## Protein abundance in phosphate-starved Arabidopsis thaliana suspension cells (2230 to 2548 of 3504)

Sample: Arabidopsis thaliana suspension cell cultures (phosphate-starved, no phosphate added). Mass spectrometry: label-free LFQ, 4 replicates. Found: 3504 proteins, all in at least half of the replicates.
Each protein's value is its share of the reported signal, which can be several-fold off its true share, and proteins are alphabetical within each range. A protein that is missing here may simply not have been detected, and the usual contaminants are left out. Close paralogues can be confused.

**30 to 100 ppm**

| gene or accession | accession | name |
| --- | --- | --- |
| 4CLL7 | Q9M0X9 | 4-coumarate--CoA ligase-like 7 |
| ALDH22A1 | Q0WSF1 | Aldehyde dehydrogenase 22A1 |
| AT1G11360 | AT1G11360 | Adenine nucleotide alpha hydrolases-like superfamily protein |
| AT1G14620 | AT1G14620 | decoy |
| AT1G23440 | AT1G23440 | Peptidase C15%2C pyroglutamyl peptidase I-like protein |
| At1g31850 | Q9C6S7 | Probable methyltransferase PMT20 |
| AT2G28310 | AT2G28310 | trimethylguanosine synthase (DUF707) |
| AT2G28790 | AT2G28790 | Pathogenesis-related thaumatin superfamily protein |
| At3g19340 | AT3G19340 | aminopeptidase (DUF3754) |
| AT3G24200.1 | AT3G24200.1 | FAD/NAD(P)-binding oxidoreductase family protein |
| At3g48140 | AT3G48140 | B12D protein |
| AT3G62810 | AT3G62810 | complex 1 family protein / LVR family protein |
| At4g39840 | AT4G39840 | cell wall integrity/stress response component-like protein |
| At5g08180 | Q9LEY9 | H/ACA ribonucleoprotein complex subunit 2-like protein |
| At5g13560 | AT5G13560 | structural maintenance of chromosomes protein |
| AT5G55610 | AT5G55610 | isopentenyl-diphosphate delta-isomerase |
| BCE2 | Q9M7Z1 | Lipoamide acyltransferase component of branched-chain alpha-keto acid dehydrogenase complex, mitochondrial |
| CCT6B | Q8L7N0 | T-complex protein 1 subunit zeta 2 |
| CLPR1 | Q9XJ35 | ATP-dependent Clp protease proteolytic subunit-related protein 1, chloroplastic |
| COBL7 | Q8GZ17 | COBRA-like protein 7 |
| EIF(ISO)4G2 | O82233 | Eukaryotic translation initiation factor isoform 4G-2 |
| HIRD11 | Q9SLJ2 | Dehydrin HIRD11 |
| IREH1 | F4J6F6 | Probable serine/threonine protein kinase IREH1 |
| LRX4 | Q9LHF1 | Leucine-rich repeat extensin-like protein 4 |
| MIRO2 | F4J0W4 | Mitochondrial Rho GTPase 2 |
| MORF3 | Q84JZ6 | Multiple organellar RNA editing factor 3, mitochondrial |
| NDA1 | Q8GWA1 | Internal alternative NAD(P)H-ubiquinone oxidoreductase A1, mitochondrial |
| NFD5 | Q8LEZ4 | Small ribosomal subunit protein mS77 (rPPR2) |
| PAE2 | Q42134 | Proteasome subunit alpha type-5-B |
| PAP2 | O49629 | Probable plastid-lipid-associated protein 2, chloroplastic |
| PAP5 | Q6DBN2 | Probable plastid-lipid-associated protein 5, chloroplastic |
| PAT1 | Q0WPK4 | Protein PAT1 homolog |
| PSRP2 | Q8VYM4 | Small ribosomal subunit protein cS22 |
| RH52 | Q9M2F9 | DEAD-box ATP-dependent RNA helicase 52 |
| RPL11 | Q9MAP3 | Large ribosomal subunit protein uL11c |
| SYNO | O48593 | Asparagine--tRNA ligase, chloroplastic/mitochondrial |
| TFIIS | Q9ZVH8 | Transcription elongation factor TFIIS |

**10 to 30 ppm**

| gene or accession | accession | description |
| --- | --- | --- |
| ABCB1 | Q9ZR72 | ABC transporter B family member 1 |
| ABCF3 | Q8H0V6 | ABC transporter F family member 3 |
| ACBP1 | Q9SM23 | Acyl-CoA-binding domain-containing protein 1 |
| ACLA-3 | O80526 | ATP-citrate synthase alpha chain protein 3 |
| ACO4 | Q06588 | 1-aminocyclopropane-1-carboxylate oxidase 4 |
| ADT3/ADT6 | Q9ZUY3 | Arogenate dehydratase 3, chloroplastic |
| AGD6 | Q9M354 | Probable ADP-ribosylation factor GTPase-activating protein AGD6 |
| AGO1 | O04379 | Protein argonaute 1 |
| AK2 | O23653 | Aspartokinase 2, chloroplastic |
| ALY2 | Q8L719 | THO complex subunit 4B |
| ANN3 | Q9SE45 | Annexin D3 |
| APUM1/APUM3/APUM2 | Q9ZW07 | Pumilio homolog 1 |
| ASY2 | F4JTJ9 | Meiosis-specific protein ASY2 |
| At1g04190 | AT1G04190 | Tetratricopeptide repeat (TPR)-like superfamily protein |
| At1g04680 | Q940Q1 | Probable pectate lyase 1 |
| At1g06900 | F4HNU6 | Nardilysin-like |
| At1g09870 | AT1G09870 | histidine acid phosphatase family protein |
| At1g14060 | AT1G14060 | GCK domain-containing protein |
| At1g15230 | AT1G15230 | Uncharacterized protein |
| At1g15480 | Q9XI21 | Pentatricopeptide repeat-containing protein At1g15480, mitochondrial |
| AT1G18270 | AT1G18270 | ketose-bisphosphate aldolase class-II family protein |
| AT1G30070 | AT1G30070 | SGS domain-containing protein |
| At1g32220 | Q9FVR6 | Uncharacterized protein At1g32220, chloroplastic |
| At1g33680 | AT1G33680 | KH domain-containing protein |
| At1g33810 | AT1G33810 | zinc finger/BTB domain protein |
| AT1G35780 | AT1G35780 | N-lysine methyltransferase |
| AT1G43600 | AT1G43600 | Haloacid dehalogenase-like hydrolase (HAD) superfamily protein |
| AT1G48620.1 | AT1G48620.1 | high mobility group A5 |
| At1g52670 | AT1G52670 | Single hybrid motif superfamily protein |
| AT1G52730 | AT1G52730 | Transducin/WD40 repeat-like superfamily protein |
| At1g56580 | AT1G56580 | plant/protein (Protein of unknown function%2C DUF538) |
| AT1G62730 | AT1G62730 | Terpenoid synthases superfamily protein |
| At1g63130 | Q9CAN0 | Pentatricopeptide repeat-containing protein At1g63130, mitochondrial |
| AT1G66070 | AT1G66070 | Translation initiation factor eIF3 subunit |
| AT1G70190 | AT1G70190 | ribosomal protein L7/L12 domain-containing protein |
| AT1G72340 | AT1G72340 | NagB/RpiA/CoA transferase-like superfamily protein |
| AT1G74910.2 | AT1G74910.2 | ADP-glucose pyrophosphorylase family protein |
| At2g12400 | AT2G12400 | plasma membrane fusion protein |
| At2g20060 | AT2G20060 | Ribosomal protein L4/L1 family |
| AT2G20940 | AT2G20940 | transmembrane protein%2C putative (DUF1279) |
| At2g25310 | AT2G25310 | ER membrane protein complex subunit-like protein (DUF2012) |
| AT2G25910 | AT2G25910 | 3-5 exonuclease domain-containing protein / K homology domain-containing protein / KH domain-containing protein |
| At2g28450 | Q8L7S3 | Zinc finger CCCH domain-containing protein 24 |
| AT2G29210 | AT2G29210 | splicing factor PWI domain-containing protein |
| At2g35920 | F4ILR7 | DExH-box ATP-dependent RNA helicase DExH1 |
| At2g38430 | AT2G38430 | DUF7903 domain-containing protein |
| At2g38710 | Q9ZVJ2 | Uncharacterized protein At2g38710 |
| AT2G39630 | AT2G39630 | Nucleotide-diphospho-sugar transferases superfamily protein |
| At3g01520 | Q8LGG8 | Universal stress protein A-like protein |
| At3g02710 | AT3G02710 | ARM repeat superfamily protein |
| At3g03570 | AT3G03570 | signal transducer%2C putative (DUF3550/UPF0682) |
| AT3G04830 | AT3G04830 | Protein prenylyltransferase superfamily protein |
| AT3G07470 | AT3G07470 | transmembrane protein%2C putative (Protein of unknown function%2C DUF538) |
| At3g07568 | AT3G07568 | fanconi anemia group D2 protein |
| At3g07660 | AT3G07660 | flocculation protein (DUF1296) |
| AT3G07750.2 | AT3G07750.2 | 3-5-exoribonuclease family protein |
| At3g09890 | AT3G09890 | Ankyrin repeat family protein |
| AT3G09980.1 | AT3G09980.1 | ankyrin repeat 30A-like protein (DUF662) |
| At3g12860 | AT3G12860 | NOP56-like pre RNA processing ribonucleoprotein |
| AT3G13060 | AT3G13060 | evolutionarily conserved C-terminal region 5 |
| AT3G13224 | AT3G13224 | RNA-binding (RRM/RBD/RNP motifs) family protein |
| AT3G14610.1 | AT3G14610.1 | cytochrome P450%2C family 72%2C subfamily A%2C polypeptide 7 |
| At3g16190 | Q93Z51 | Probable inactive nicotinamidase At3g16190 |
| AT3G16760 | AT3G16760 | Tetratricopeptide repeat (TPR)-like superfamily protein |
| AT3G18430 | AT3G18430 | Calcium-binding EF-hand family protein |
| At3g18790 | AT3G18790 | pre-mRNA-splicing factor ISY1-like protein |
| At3g20380 | AT3G20380 | TRAF-like family protein |
| At3g21540 | AT3G21540 | transducin family protein / WD-40 repeat family protein |
| AT3G26380 | AT3G26380 | Melibiase family protein |
| AT3G27930 | AT3G27930 | beta-galactosidase |
| At3g46220 | Q9LX73 | E3 UFM1-protein ligase 1 homolog |
| At3g52610 | AT3G52610 | GATA zinc finger protein |
| At3g56120 | Q93YU6 | tRNA (guanine(37)-N(1))-methyltransferase 1 |
| At3g60440 | AT3G60440 | Phosphoglycerate mutase family protein |
| At3g62560 | AT3G62560 | Ras-related small GTP-binding family protein |
| At4g01210 | AT4G01210 | glycosyl transferase family 1 protein |
| At4g08310 | AT4G08310 | DNA ligase |
| AT4G11160 | AT4G11160 | Translation initiation factor 2%2C small GTP-binding protein |
| At4g14200 | AT4G14200 | Pentatricopeptide repeat (PPR) superfamily protein |
| At4g14342/At3g23325 | P58728 | Uncharacterized protein At4g14342 |
| At4g15545 | Q93W28 | Uncharacterized protein At4g15545 |
| AT4G15790 | AT4G15790 | uveal autoantigen with coiled-coil/ankyrin |
| At4g16180 | AT4G16180 | transmembrane protein |
| At4g17085 | AT4G17085 | Putative membrane lipoprotein |
| AT4G21660 | AT4G21660 | proline-rich spliceosome-associated (PSP) family protein |
| At4g25730 | AT4G25730 | FtsJ-like methyltransferase family protein |
| AT4G28480 | AT4G28480 | DNAJ heat shock family protein |
| At4g31360 | AT4G31360 | selenium binding protein |
| At4g31480 | Q9SV21 | Coatomer subunit beta-1 |
| AT4G32930 | AT4G32930 | Uncharacterized protein |
| AT4G33110 | AT4G33110 | S-adenosyl-L-methionine-dependent methyltransferases superfamily protein |
| AT4G33360 | AT4G33360 | NAD(P)-binding Rossmann-fold superfamily protein |
| At4g33760 | F4JJT9 | Aspartate--tRNA ligase, chloroplastic/mitochondrial |
| AT4G37370.1 | AT4G37370.1 | cytochrome P450%2C family 81%2C subfamily D%2C polypeptide 8 |
| AT5G02740 | AT5G02740 | Ribosomal protein S24e family protein |
| At5g10160 | AT5G10160 | Thioesterase superfamily protein |
| At5g10730 | AT5G10730 | NAD(P)-binding Rossmann-fold superfamily protein |
| At5g11900 | AT5G11900 | Translation initiation factor SUI1 family protein |
| At5g14170 | Q9FMT4 | SWI/SNF complex component SNF12 homolog |
| AT5G14260 | AT5G14260 | Rubisco methyltransferase family protein |
| AT5G15640 | AT5G15640 | Mitochondrial substrate carrier family protein |
| AT5G16260.1 | AT5G16260.1 | RNA binding (RRM/RBD/RNP motifs) family protein |
| At5g16590 | Q9FMD7 | Probable inactive receptor kinase At5g16590 |
| At5g17190 | AT5G17190 | B-cell receptor-associated-like protein |
| AT5G17270.1 | AT5G17270.1 | Protein prenylyltransferase superfamily protein |
| AT5G18230 | AT5G18230 | transcription regulator NOT2/NOT3/NOT5 family protein |
| At5g22120 | AT5G22120 | coiled-coil protein |
| At5g23250 | Q8LAD2 | Succinate--CoA ligase [ADP-forming] subunit alpha-2, mitochondrial |
| At5g24010 | Q9FLW0 | Probable receptor-like protein kinase At5g24010 |
| At5g26760 | F4K1B1 | Putative RNA polymerase II subunit B1 CTD phosphatase RPAP2 homolog |
| At5g26880 | AT5G26880 | tRNA (cytidine(34)-2-O)-methyltransferase |
| At5g27450 | P46086 | Mevalonate kinase |
| AT5G37475 | AT5G37475 | Translation initiation factor eIF3 subunit |
| At5g38640 | AT5G38640 | NagB/RpiA/CoA transferase-like superfamily protein |
| At5g49930 | AT5G49930 | zinc knuckle (CCHC-type) family protein |
| AT5G50310.1 | AT5G50310.1 | Galactose oxidase/kelch repeat superfamily protein |
| AT5G57120 | AT5G57120 | nucleolar/coiled-body phosphoprotein |
| AT5G64420.1 | AT5G64420.1 | DNA polymerase V family |
| ATR1 | Q9SB48 | NADPH--cytochrome P450 reductase 1 |
| AXR4 | Q9FZ33 | Protein AUXIN RESPONSE 4 |
| BET11 | Q9M2J9 | Bet1-like SNARE 1-1 |
| BETAA-AD | Q9LDK9 | Beta-adaptin-like protein A |
| BOP1 | F4IH25 | Ribosome biogenesis protein BOP1 homolog |
| CAMTA3 | Q8GSA7 | Calmodulin-binding transcription activator 3 |
| CAMTA6 | Q9LSP8 | Calmodulin-binding transcription activator 6 |
| CARK1/At2g47060 | Q9LUT0 | Receptor-like cytoplasmic kinase 1 |
| CAS1 | P38605 | Cycloartenol synthase |
| CB5-A | Q9FDW8 | Cytochrome b5 isoform A |
| CBSCBSPB1 | Q9FMV3 | CBS domain-containing protein CBSCBSPB1 |
| CBSDUFCH1 | Q9LK65 | Putative DUF21 domain-containing protein At3g13070, chloroplastic |
| CBSX1 | O23193 | CBS domain-containing protein CBSX1, chloroplastic |
| CHLH | Q9FNB0 | Magnesium-chelatase subunit ChlH, chloroplastic |
| CHMP1B/CHMP1A | Q9SSM4 | ESCRT-related protein CHMP1B |
| CID4 | Q94AM9 | Polyadenylate-binding protein-interacting protein 4 |
| CLPP3 | Q9SXJ6 | ATP-dependent Clp protease proteolytic subunit 3, chloroplastic |
| CLPX1 | Q9FK07 | CLP protease regulatory subunit CLPX1, mitochondrial |
| CM1 | P42738 | Chorismate mutase 1, chloroplastic |
| COG3 | F4HQ84 | Conserved oligomeric Golgi complex subunit 3 |
| COG6 | Q6NMI3 | Conserved oligomeric Golgi complex subunit 6 |
| COX17-2/COX17-1 | Q94FT1 | Cytochrome c oxidase copper chaperone 2 |
| CRT3 | O04153 | Calreticulin-3 |
| CRWN2 | Q9SAF6 | Protein CROWDED NUCLEI 2 |
| CTN | F4I2J8 | Splicing factor Cactin |
| CUV | F4K2E9 | Pre-mRNA-splicing factor ATP-dependent RNA helicase DEAH7 |
| CXE5 | Q9FX94 | Probable carboxylesterase 5 |
| CYP40 | Q9C566 | Peptidyl-prolyl cis-trans isomerase CYP40 |
| CYP71B11/CYP71B12 | P58049 | Cytochrome P450 71B11 |
| DCAF1 | Q9M086 | DDB1- and CUL4-associated factor homolog 1 |
| DCI1 | Q9FHR8 | Delta(3,5)-Delta(2,4)-dienoyl-CoA isomerase, peroxisomal |
| DEGP10 | Q9FIV6 | Protease Do-like 10, mitochondrial |
| DHAPRD | Q9SCX9 | Glycerol-3-phosphate dehydrogenase [NAD(+)] 1, chloroplastic |
| DPE2 | Q8RXD9 | 4-alpha-glucanotransferase DPE2 |
| DSP4 | Q9FEB5 | Phosphoglucan phosphatase DSP4, chloroplastic |
| ECH2 | Q8VYI3 | Enoyl-CoA hydratase 2, peroxisomal |
| EDS1 | Q9SU72 | Protein EDS1 |
| EIF4B1 | Q9LIN5 | Eukaryotic translation initiation factor 4B1 |
| ELP2 | F4I1S7 | Elongator complex protein 2 |
| EMB86 | Q9FFC7 | Alanine--tRNA ligase, chloroplastic/mitochondrial |
| EPSIN2 | Q67YI9 | Clathrin interactor EPSIN 2 |
| FAD-OXR | Q9SUC6 | Berberine bridge enzyme-like 22 |
| FIP37 | Q9ZSZ8 | FKBP12-interacting protein of 37 kDa |
| FLU | Q940U6 | Protein FLUORESCENT IN BLUE LIGHT, chloroplastic |
| FMOGS-OX5 | A8MRX0 | Flavin-containing monooxygenase FMO GS-OX5 |
| FTSH11 | Q9FGM0 | ATP-dependent zinc metalloprotease FTSH 11, chloroplastic/mitochondrial |
| GAE1 | Q9M0B6 | UDP-glucuronate 4-epimerase 1 |
| GAPCP2 | Q5E924 | Glyceraldehyde-3-phosphate dehydrogenase GAPCP2, chloroplastic |
| GCD1 | Q9LVA9 | Small ribosomal subunit protein mS75 |
| GET3A | Q949M9 | ATPase GET3A |
| GGP3 | Q9M0A5 | Gamma-glutamyl peptidase 3 |
| GLDP2 | O80988 | Glycine dehydrogenase (decarboxylating) 2, mitochondrial |
| GLPK | Q9M8L4 | Glycerol kinase |
| GPA1 | P18064 | Guanine nucleotide-binding protein alpha-1 subunit |
| GPP1 | F4JTE7 | (DL)-glycerol-3-phosphatase 1, mitochondrial |
| GWD1 | Q9SAC6 | Alpha-glucan water dikinase 1, chloroplastic |
| HDT1 | Q9FVE6 | Histone deacetylase HDT1 |
| HOP3 | Q9STH1 | Hsp70-Hsp90 organizing protein 3 |
| HPD | P93836 | 4-hydroxyphenylpyruvate dioxygenase |
| HSP90-4 | O03986 | Heat shock protein 90-4 |
| KLCR2 | Q9LII8 | Protein KINESIN LIGHT CHAIN-RELATED 2 |
| KOC1 | Q8RWX4 | Protein KINASE OF THE OUTER CHLOROPLAST MEMBRANE 1 |
| KOR | Q38890 | Endoglucanase 25 |
| LFNR2 | Q8W493 | Ferredoxin--NADP reductase, leaf isozyme 2, chloroplastic |
| LGALDH | O81884 | L-galactose dehydrogenase |
| LSM5 | Q9FKB0 | Sm-like protein LSM5 |
| LYM3 | Q6NPN4 | LysM domain-containing GPI-anchored protein 3 |
| MED18 | Q9SJZ6 | Mediator of RNA polymerase II transcription subunit 18 |
| MIC10 | Q8LAJ9 | MICOS complex subunit MIC10 |
| MLO1 | O49621 | MLO-like protein 1 |
| MOS11 | Q9LZ08 | Protein MODIFIER OF SNC1 11 |
| MRF1 | Q94BR1 | MA3 DOMAIN-CONTAINING TRANSLATION REGULATORY FACTOR 1 |
| MSRA1 | Q9FKF7 | Peptide methionine sulfoxide reductase A1 |
| MTR4 | Q9XIF2 | DExH-box ATP-dependent RNA helicase DExH9 |
| NADP-ME4 | Q9CA83 | NADP-dependent malic enzyme 4, chloroplastic |
| NAR1 | Q94CL6 | Protein NAR1 |
| NBR1 | Q9SB64 | Protein NBR1 homolog |
| NCER2 | Q304B9 | Neutral ceramidase 2 |
| NFS2 | Q93WX6 | Cysteine desulfurase 1, chloroplastic |
| NUP160 | Q9C811 | Nuclear pore complex protein NUP160 |
| NUP50B | Q9LW88 | Nuclear pore complex protein NUP50B |
| NUP62 | Q8L7F7 | Nuclear pore complex protein NUP62 |
| P67 | Q8GWE0 | Pentatricopeptide repeat-containing protein At4g16390, chloroplastic |
| PAO | Q9FYC2 | Pheophorbide a oxygenase, chloroplastic |
| PDIL2-2 | Q9MAU6 | Protein disulfide-isomerase like 2-2 |
| PFK7/PFK3 | Q9C5J7 | ATP-dependent 6-phosphofructokinase 7 |
| PHT1-2/PHT1-1 | Q96243 | Probable inorganic phosphate transporter 1-2 |
| PI4KA1 | Q9SXA1 | Phosphatidylinositol 4-kinase alpha 1 |
| PLDDELTA | Q9C5Y0 | Phospholipase D delta |
| PNC2 | Q8VZS0 | Peroxisomal adenine nucleotide carrier 2 |
| PP7 | Q9FN02 | Serine/threonine-protein phosphatase 7 |
| PPCS1 | Q8GXR5 | Phosphopantothenate--cysteine ligase 1 |
| PPOX1 | P55826 | Protoporphyrinogen oxidase 1, chloroplastic |
| PSP | O82796 | Phosphoserine phosphatase, chloroplastic |
| PTEN2A | Q9LT75 | Phosphatidylinositol 3,4,5-trisphosphate 3-phosphatase and protein-tyrosine-phosphatase PTEN2A |
| PUB1 | Q9LF41 | Probable ubiquitin conjugation factor E4 |
| PUX10 | Q9M0N1 | Plant UBX domain-containing protein 10 |
| PUX3 | Q9SUG6 | Plant UBX domain-containing protein 3 |
| PUX9 | Q4V3D3 | Plant UBX domain-containing protein 9 |
| PVA12 | Q9SHC8 | Vesicle-associated protein 1-2 |
| PVA21 | Q9LVU1 | Vesicle-associated protein 2-1 |
| RABA1B | Q39222 | Ras-related protein RABA1b |
| RABA1G | Q9LK99 | Ras-related protein RABA1g |
| RABA2A | O04486 | Ras-related protein RABA2a |
| RAD23A | Q84L32 | Probable ubiquitin receptor RAD23a |
| RAR1 | Q9SE33 | Cysteine and histidine-rich domain-containing protein RAR1 |
| RBP47A | F4I3B3 | Polyadenylate-binding protein RBP47A |
| RBR1 | Q9LKZ3 | Retinoblastoma-related protein 1 |
| RGGA | O23523 | RGG repeats nuclear RNA binding protein A |
| RHM2 | Q9LPG6 | Trifunctional UDP-glucose 4,6-dehydratase/UDP-4-keto-6-deoxy-D-glucose 3,5-epimerase/UDP-4-keto-L-rhamnose-reductase RHM2 |
| RIBA1 | P47924 | Bifunctional riboflavin biosynthesis protein RIBA 1, chloroplastic |
| RNP1 | Q8W034 | Heterogeneous nuclear ribonucleoprotein 1 |
| RPL10A | Q93VT9 | Large ribosomal subunit protein uL16z |
| RPL13D | Q9FF90 | Large ribosomal subunit protein eL13x |
| RPL18AC | Q9LUD4 | Large ribosomal subunit protein eL20x |
| RPL24C | O22165 | Probable ribosome biogenesis protein RLP24 |
| RPL7A | Q9SAI5 | Large ribosomal subunit protein uL30z |
| RPN13 | O48726 | 26S proteasome regulatory subunit RPN13 |
| RPS11C | P42733 | Small ribosomal subunit protein uS17x |
| RPS15AE/RPS15AB | Q9M0E0 | Small ribosomal subunit protein uS8my |
| RPS19 | P39697 | Small ribosomal subunit protein uS19m |
| RPS7 | P92557 | Small ribosomal subunit protein uS7m |
| RPS9C | Q9FLF0 | Small ribosomal subunit protein uS4y |
| RRC1 | Q9C5J3 | Protein RRC1 |
| RRP45B | Q9M209 | Exosome complex component RRP45B |
| RSA1 | F4IS91 | Protein SHORT ROOT IN SALT MEDIUM 1 |
| RSZ22A | Q9SJA6 | Serine/arginine-rich splicing factor RSZ22A |
| S-ACP-DES3 | Q9LF05 | Stearoyl-[acyl-carrier-protein] 9-desaturase 3, chloroplastic |
| SAE1A | Q8VY78 | SUMO-activating enzyme subunit 1A |
| SAL1 | Q42546 | 3'(2'),5'-bisphosphate nucleotidase 1 |
| SC35 | Q9FMG4 | Serine/arginine-rich splicing factor SC35 |
| SCPL45 | Q93Y09 | Serine carboxypeptidase-like 45 |
| SEC23A | Q84WV4 | Protein transport protein SEC23 A |
| SEC24C | Q9M081 | Protein transport protein SEC24 C |
| SEC3A/SEC3B | Q9SX85 | Exocyst complex component SEC3A |
| SG1 | Q9LS48 | protein SLOW GREEN 1, chloroplastic |
| SMC1 | Q6Q1P4 | Structural maintenance of chromosomes protein 1 |
| SMC3 | Q56YN8 | Structural maintenance of chromosomes protein 3 |
| SR45 | Q9SEE9 | Serine/arginine-rich splicing factor SR45 |
| SRG1 | Q39224 | Protein SRG1 |
| SRK2A/SRK2B | P43291 | Serine/threonine-protein kinase SRK2A |
| SSL5 | Q9CAZ7 | Protein STRICTOSIDINE SYNTHASE-LIKE 5 |
| SUV3 | Q9SMX1 | DExH-box ATP-dependent RNA helicase DExH16, mitochondrial |
| TAF15B | Q94KD0 | Transcription initiation factor TFIID subunit 15b |
| THE1 | Q9LK35 | Receptor-like protein kinase THESEUS 1 |
| TIG | Q8S9L5 | Trigger factor-like protein TIG, Chloroplastic |
| TIM17-2 | Q9SP35 | Mitochondrial import inner membrane translocase subunit TIM17-2 |
| TIM23-2 | Q38820 | Mitochondrial import inner membrane translocase subunit TIM23-2 |
| TMN7 | Q9LIC2 | Transmembrane 9 superfamily member 7 |
| TOC34 | Q38906 | Translocase of chloroplast 34, chloroplastic |
| TOM20-4 | P82805 | Mitochondrial import receptor subunit TOM20-4 |
| TPR3 | Q84JM4 | Topless-related protein 3 |
| TUBB6 | P29514 | Tubulin beta-6 chain |
| UBC14 | P42747 | Ubiquitin-conjugating enzyme E2 14 |
| UKL2 | Q9LK34 | Uridine/cytidine kinase UKL1, chloroplastic |
| UPL3 | Q6WWW4 | E3 ubiquitin-protein ligase UPL3 |
| VPS32.2/VPS32.1 | Q9SZE4 | Vacuolar protein sorting-associated protein 32 homolog 2 |
| VPS33 | Q94KJ7 | Vacuolar protein-sorting-associated protein 33 homolog |
| VPS52 | Q94KD3 | Vacuolar protein sorting-associated protein 52 A |
| XI-2 | Q9LKB9 | Myosin-6 |
| XPO1B | F4IZR5 | Protein EXPORTIN 1B |
| XTH22 | Q38857 | Xyloglucan endotransglucosylase/hydrolase protein 22 |
| ZDS1 | Q38893 | Zeta-carotene desaturase, chloroplastic/chromoplastic |
| ZEU1 | Q0WW55 | Thymidylate kinase |